# Phosphoglucan phosphatase LSF1, chloroplastic (LSF1) in Arabidopsis thaliana

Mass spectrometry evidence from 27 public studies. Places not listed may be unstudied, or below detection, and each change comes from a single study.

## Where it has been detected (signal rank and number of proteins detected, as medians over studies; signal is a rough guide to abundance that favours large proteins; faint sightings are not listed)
leaf | no. 1500 of 2800 (5 studies, 1200 to 2500)
seedling | no. 2300 of 5600 (8 studies, middle half 1800 to 2600)
leaf epidermis (Arabidopsis thaliana with Fusarium graminearum) | no. 1900 of 3600 (1 study)
shoot | no. 2300 of 5200 (4 studies, 1300 to 4100)
leaf epidermis | no. 2200 of 3700 (1 study)
seed | no. 3200 of 7800 (1 study)
whole plant | no. 2800 of 4800 (4 studies, 1500 to 6000)
rosette | no. 2600 of 3800 (3 studies, 1500 to 3800)

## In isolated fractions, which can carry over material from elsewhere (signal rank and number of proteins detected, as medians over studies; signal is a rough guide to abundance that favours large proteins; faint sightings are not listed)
leaf, chloroplasts | no. 370 of 1400 (1 study)

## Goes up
whole seedlings of Arabidopsis thaliana Col-0 grown 3 days in the dark; 48 h white light vs 0 h (etiolated): 5.4x (n=3)
whole seedlings of Arabidopsis thaliana Col-0 grown 3 days in the dark; 72 h white light vs 0 h (etiolated): 8x (n=3)
whole seedlings of Arabidopsis thaliana Col-0 grown 3 days in the dark; 96 h white light vs 0 h (etiolated): 11x (n=3)
Arabidopsis thaliana Col-0 plants; carbon starvation vs control with carbon: 2x (n=4)
Arabidopsis thaliana plants; carbon starvation vs control with carbon, in atg5 knockout: 1.6x (n=4)

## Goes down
leaves of 28-day-old Arabidopsis thaliana plants; pNHP1 line vs wild type: 1.6x (n=3)
leaves of 28-day-old Arabidopsis thaliana plants; pNHP2 line vs wild type: 1.5x (n=3)